C4B63_21g53 (Putative RNA-binding protein), Trypanosoma cruzi

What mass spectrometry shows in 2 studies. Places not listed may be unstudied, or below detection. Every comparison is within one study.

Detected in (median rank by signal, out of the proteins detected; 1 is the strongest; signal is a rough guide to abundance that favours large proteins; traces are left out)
- cultured cells  rank 2200 of 3200 (1 study)

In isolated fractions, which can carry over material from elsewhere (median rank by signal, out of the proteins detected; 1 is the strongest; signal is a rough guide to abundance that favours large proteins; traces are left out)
- cultured cells, soluble fraction  rank 600 of 2000 (1 study)

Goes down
- Trypanosoma cruzi Sylvio X10 metacyclic trypomastigotes purified from culture vs Trypanosoma cruzi Sylvio X10 epimastigotes from axenic culture | metacyclic trypomastigotes vs epimastigotes | 7× (n=4)
- Trypanosoma cruzi Sylvio X10 amastigotes purified from infected H9-C2 cardiomyocyte cultures vs Trypanosoma cruzi Sylvio X10 epimastigotes from axenic culture | amastigotes vs epimastigotes | 5.2× (n=4)
- Trypanosoma cruzi Sylvio X10 cell culture-derived trypomastigotes from infected H9-C2 cardiomyocyte cultures vs Trypanosoma cruzi Sylvio X10 epimastigotes from axenic culture | cell-derived trypomastigotes vs epimastigotes | 3.1× (n=4)